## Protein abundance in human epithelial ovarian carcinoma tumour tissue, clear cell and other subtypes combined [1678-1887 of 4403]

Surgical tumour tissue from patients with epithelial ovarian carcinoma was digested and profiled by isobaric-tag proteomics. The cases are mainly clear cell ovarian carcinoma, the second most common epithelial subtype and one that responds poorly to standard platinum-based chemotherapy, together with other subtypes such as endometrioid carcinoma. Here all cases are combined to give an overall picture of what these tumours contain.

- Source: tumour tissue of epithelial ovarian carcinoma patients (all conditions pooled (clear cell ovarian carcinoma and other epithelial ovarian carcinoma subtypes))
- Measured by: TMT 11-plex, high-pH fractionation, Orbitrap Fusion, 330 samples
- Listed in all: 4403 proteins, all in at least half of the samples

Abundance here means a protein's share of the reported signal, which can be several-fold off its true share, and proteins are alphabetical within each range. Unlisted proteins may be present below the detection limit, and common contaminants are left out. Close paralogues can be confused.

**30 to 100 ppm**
symbol	accession	name
ABCB1	P08183	ATP-dependent translocase ABCB1
ABHD16A	O95870	Phosphatidylserine lipase ABHD16A
ABLIM1	O14639	Actin-binding LIM protein 1
ACSBG1	Q96GR2	Long-chain-fatty-acid--CoA ligase ACSBG1
ADPRS	Q9NX46	ADP-ribosylhydrolase ARH3
AGK	Q53H12	Acylglycerol kinase, mitochondrial
AGPS	O00116	Alkyldihydroxyacetonephosphate synthase, peroxisomal
ALCAM	Q13740	CD166 antigen
AMPD2	Q01433	AMP deaminase 2
ANK3	Q12955	Ankyrin-3
ANKFY1	Q9P2R3	Rabankyrin-5
ANP32E	Q9BTT0	Acidic leucine-rich nuclear phosphoprotein 32 family member E
AP1M1	Q9BXS5	AP-1 complex subunit mu-1
APOD	P05090	Apolipoprotein D
APPL1	Q9UKG1	DCC-interacting protein 13-alpha
ARF5	P84085	ADP-ribosylation factor 5
ARHGEF1	Q92888	Rho guanine nucleotide exchange factor 1
ARHGEF2	Q92974	Rho guanine nucleotide exchange factor 2
ARL3	P36405	ADP-ribosylation factor-like protein 3
ARL6IP1	Q15041	ADP-ribosylation factor-like protein 6-interacting protein 1
ATXN10	Q9UBB4	Ataxin-10
BAIAP2	Q9UQB8	BAR/IMD domain-containing adapter protein 2
BAZ1B	Q9UIG0	Tyrosine-protein kinase BAZ1B
BCKDHA	P12694	2-oxoisovalerate dehydrogenase subunit alpha, mitochondrial
BDH1	Q02338	D-beta-hydroxybutyrate dehydrogenase, mitochondrial
BOLA2	Q9H3K6	BolA-like protein 2
BZW2	Q9Y6E2	eIF5-mimic protein 1
C11orf54	Q9H0W9	Ester hydrolase C11orf54
C1QC	P02747	Complement C1q subcomponent subunit C
CARS1	P49589	Cysteine--tRNA ligase, cytoplasmic
CBSL	P0DN79	Cystathionine beta-synthase-like protein
CCDC47	Q96A33	PAT complex subunit CCDC47
CCS	O14618	Copper chaperone for superoxide dismutase
CD151	P48509	CD151 antigen
CD44	P16070	CD44 antigen
CILP	O75339	Cartilage intermediate layer protein 1
CIRBP	Q14011	Cold-inducible RNA-binding protein
CLSTN1	O94985	Calsyntenin-1
COPE	O14579	Coatomer subunit epsilon
COPS4	Q9BT78	COP9 signalosome complex subunit 4
CRABP1	P29762	Cellular retinoic acid-binding protein 1
CRP	P02741	C-reactive protein
CRYL1	Q9Y2S2	Lambda-crystallin homolog
CST3	P01034	Cystatin-C
CSTF2	P33240	Cleavage stimulation factor subunit 2
CTBP1	Q13363	C-terminal-binding protein 1
CTSA	P10619	Lysosomal protective protein
CTSC	P53634	Dipeptidyl peptidase 1
CUL2	Q13617	Cullin-2
DAP3	P51398	Small ribosomal subunit protein mS29
DDI2	Q5TDH0	Protein DDI1 homolog 2
DENR	O43583	Density-regulated protein
DERL1	Q9BUN8	Derlin-1
DIS3	Q9Y2L1	Exosome complex exonuclease RRP44
DNAJB11	Q9UBS4	DnaJ homolog subfamily B member 11
DNAJC10	Q8IXB1	DnaJ homolog subfamily C member 10
DNAJC11	Q9NVH1	DnaJ homolog subfamily C member 11
DNAJC8	O75937	DnaJ homolog subfamily C member 8
DTYMK	P23919	Thymidylate kinase
DUT	P33316	Deoxyuridine 5'-triphosphate nucleotidohydrolase, mitochondrial
DYNC1LI1	Q9Y6G9	Cytoplasmic dynein 1 light intermediate chain 1
ECHDC1	Q9NTX5	Ethylmalonyl-CoA decarboxylase
ECPAS	Q5VYK3	Proteasome adapter and scaffold protein ECM29
EIF4E	P06730	Eukaryotic translation initiation factor 4E
EIF6	P56537	Eukaryotic translation initiation factor 6
ERBB2	P04626	Receptor tyrosine-protein kinase erbB-2
ESYT2	A0FGR8	Extended synaptotagmin-2
ETFDH	Q16134	Electron transfer flavoprotein-ubiquinone oxidoreductase, mitochondrial
EXOC2	Q96KP1	Exocyst complex component 2
EXOC4	Q96A65	Exocyst complex component 4
FAF2	Q96CS3	FAS-associated factor 2
FAM3C	Q92520	Protein FAM3C
FARP1	Q9Y4F1	FERM, ARHGEF and pleckstrin domain-containing protein 1
FEN1	P39748	Flap endonuclease 1
FIS1	Q9Y3D6	Mitochondrial fission 1 protein
FN3KRP	Q9HA64	Ketosamine-3-kinase
FUCA1	P04066	Tissue alpha-L-fucosidase
GPC3	P51654	Glypican-3
GPNMB	Q14956	Transmembrane glycoprotein NMB
GPT2	Q8TD30	Alanine aminotransferase 2
GPX4	P36969	Phospholipid hydroperoxide glutathione peroxidase GPX4
GTPBP4	Q9BZE4	GTP-binding protein 4
HDAC1	Q13547	Histone deacetylase 1
HEBP1	Q9NRV9	Heme-binding protein 1
HMGB3	O15347	High mobility group protein B3
HOGA1	Q86XE5	4-hydroxy-2-oxoglutarate aldolase, mitochondrial
HSPA12A	O43301	Heat shock 70 kDa protein 12A
IDE	P14735	Insulin-degrading enzyme
IDH3B	O43837	Isocitrate dehydrogenase [NAD] subunit beta, mitochondrial
IGHA2	P01877	Immunoglobulin heavy constant alpha 2
IGHV3-72	A0A0B4J1Y9	Immunoglobulin heavy variable 3-72
IGHV6-1	A0A0B4J1U7	Immunoglobulin heavy variable 6-1
IGKV2-24	A0A0C4DH68	Immunoglobulin kappa variable 2-24
IQGAP2	Q13576	Ras GTPase-activating-like protein IQGAP2
IST1	P53990	IST1 homolog
ITGA3	P26006	Integrin alpha-3
KANK2	Q63ZY3	KN motif and ankyrin repeat domain-containing protein 2
KPNA6	O60684	Importin subunit alpha-7
LANCL1	O43813	Glutathione S-transferase LANCL1
LARP7	Q4G0J3	La-related protein 7
LGALS9	O00182	Galectin-9
LIG3	P49916	DNA ligase 3
LIN7C	Q9NUP9	Protein lin-7 homolog C
LMF2	Q9BU23	Lipase maturation factor 2
LMO7	Q8WWI1	LIM domain only protein 7
LSM8	O95777	U6 snRNA-associated Sm-like protein LSm8
MAP2K1	Q02750	Dual specificity mitogen-activated protein kinase kinase 1
MCAM	P43121	Cell surface glycoprotein MUC18
MSH2	P43246	DNA mismatch repair protein Msh2
MSH6	P52701	DNA mismatch repair protein Msh6
MT1X	P80297	Metallothionein-1X
MTPN	P58546	Myotrophin
MYG1	Q9HB07	MYG1 exonuclease
NAT10	Q9H0A0	RNA cytidine acetyltransferase
NCSTN	Q92542	Nicastrin
NEDD8	Q15843	Ubiquitin-like protein NEDD8
NFKB1	P19838	Nuclear factor NF-kappa-B p105 subunit
NHP2	Q9NX24	H/ACA ribonucleoprotein complex subunit 2
NME1	P15531	Nucleoside diphosphate kinase A
NME3	Q13232	Nucleoside diphosphate kinase 3
NPC2	P61916	NPC intracellular cholesterol transporter 2
NT5E	P21589	5'-nucleotidase
NUP133	Q8WUM0	Nuclear pore complex protein Nup133
NUP214	P35658	Nuclear pore complex protein Nup214
OCIAD1	Q9NX40	OCIA domain-containing protein 1
OLFML1	Q6UWY5	Olfactomedin-like protein 1
ORM2	P19652	Alpha-1-acid glycoprotein 2
P3H1	Q32P28	Prolyl 3-hydroxylase 1
PAK2	Q13177	Serine/threonine-protein kinase PAK 2
PAPOLA	P51003	Poly(A) polymerase alpha
PARVA	Q9NVD7	Alpha-parvin
PAX8	Q06710	Paired box protein Pax-8
PC	P11498	Pyruvate carboxylase, mitochondrial
PDCD5	O14737	Programmed cell death protein 5
PDCD6	O75340	Programmed cell death protein 6
PDS5A	Q29RF7	Sister chromatid cohesion protein PDS5 homolog A
PFAS	O15067	Phosphoribosylformylglycinamidine synthase
PFDN2	Q9UHV9	Prefoldin subunit 2
PFKM	P08237	ATP-dependent 6-phosphofructokinase, muscle type
PLOD2	O00469	Procollagen-lysine,2-oxoglutarate 5-dioxygenase 2
PLPBP	O94903	Pyridoxal phosphate homeostasis protein
POTEKP	Q9BYX7	Putative beta-actin-like protein 3
PPFIBP1	Q86W92	Liprin-beta-1
PPP1CB	P62140	Serine/threonine-protein phosphatase PP1-beta catalytic subunit
PPP2R2A	P63151	Serine/threonine-protein phosphatase 2A 55 kDa regulatory subunit B alpha isoform
PPP2R5D	Q14738	Serine/threonine-protein phosphatase 2A 56 kDa regulatory subunit delta isoform
PRKRA	O75569	Interferon-inducible double-stranded RNA-dependent protein kinase activator A
PRODH	O43272	Proline dehydrogenase 1, mitochondrial
PSMD7	P51665	26S proteasome non-ATPase regulatory subunit 7
PTCD3	Q96EY7	Small ribosomal subunit protein mS39
PTER	Q96BW5	N-acetyltaurine hydrolase
PTGES2	Q9H7Z7	Prostaglandin E synthase 2
PXN	P49023	Paxillin
RAB18	Q9NP72	Ras-related protein Rab-18
RAB5B	P61020	Ras-related protein Rab-5B
RABGGTA	Q92696	Geranylgeranyl transferase type-2 subunit alpha
RALB	P11234	Ras-related protein Ral-B
RBM10	P98175	RNA-binding protein 10
RCN3	Q96D15	Reticulocalbin-3
RDH14	Q9HBH5	Retinol dehydrogenase 14
RELA	Q04206	Transcription factor p65
RHOG	P84095	Rho-related GTP-binding protein RhoG
RIGI	O95786	Antiviral innate immune response receptor RIG-I
RPS6KA1	Q15418	Ribosomal protein S6 kinase alpha-1
RUFY1	Q96T51	RUN and FYVE domain-containing protein 1
SARS2	Q9NP81	Serine--tRNA ligase, mitochondrial
SCRN1	Q12765	Secernin-1
SCYL1	Q96KG9	N-terminal kinase-like protein
SEC16A	O15027	Protein transport protein Sec16A
SELENOH	Q8IZQ5	Selenoprotein H
SEPTIN8	Q92599	Septin-8
SHMT1	P34896	Serine hydroxymethyltransferase, cytosolic
SKIC3	Q6PGP7	Superkiller complex protein 3
SLC34A2	O95436	Sodium-dependent phosphate transport protein 2B
SLK	Q9H2G2	STE20-like serine/threonine-protein kinase
SLTM	Q9NWH9	SAFB-like transcription modulator
SMU1	Q2TAY7	WD40 repeat-containing protein SMU1
SNX27	Q96L92	Sorting nexin-27
SORBS2	O94875	Sorbin and SH3 domain-containing protein 2
SPR	P35270	Sepiapterin reductase
SPTBN2	O15020	Spectrin beta chain, non-erythrocytic 2
SRPRB	Q9Y5M8	Signal recognition particle receptor subunit beta
SRRM1	Q8IYB3	Serine/arginine repetitive matrix protein 1
SRSF5	Q13243	Serine/arginine-rich splicing factor 5
STX12	Q86Y82	Syntaxin-12
STX7	O15400	Syntaxin-7
SUMF2	Q8NBJ7	Inactive C-alpha-formylglycine-generating enzyme 2
SUN1	O94901	SUN domain-containing protein 1
SWAP70	Q9UH65	Switch-associated protein 70
TAP1	Q03518	Antigen peptide transporter 1
TBCD	Q9BTW9	Tubulin-specific chaperone D
THSD4	Q6ZMP0	Thrombospondin type-1 domain-containing protein 4
TINAGL1	Q9GZM7	Tubulointerstitial nephritis antigen-like
TKTL1	P51854	Transketolase-like protein 1
TM9SF2	Q99805	Transmembrane 9 superfamily member 2
TM9SF4	Q92544	Transmembrane 9 superfamily member 4
TMCO1	Q9UM00	Calcium load-activated calcium channel
TMT1A	Q9H8H3	Thiol S-methyltransferase TMT1A
TNFRSF8	P28908	Tumor necrosis factor receptor superfamily member 8
TPM2	P07951	Tropomyosin beta chain
TRIR	Q9BQ61	Telomerase RNA component interacting RNase
TXLNA	P40222	Alpha-taxilin
U2AF1	Q01081	Splicing factor U2AF 35 kDa subunit
UBE2V2	Q15819	Ubiquitin-conjugating enzyme E2 variant 2
VKORC1	Q9BQB6	Vitamin K epoxide reductase complex subunit 1
WBP11	Q9Y2W2	WW domain-binding protein 11
WDR82	Q6UXN9	WD repeat-containing protein 82
XPO5	Q9HAV4	Exportin-5
XRN2	Q9H0D6	5'-3' exoribonuclease 2
ZNF638	Q14966	Zinc finger protein 638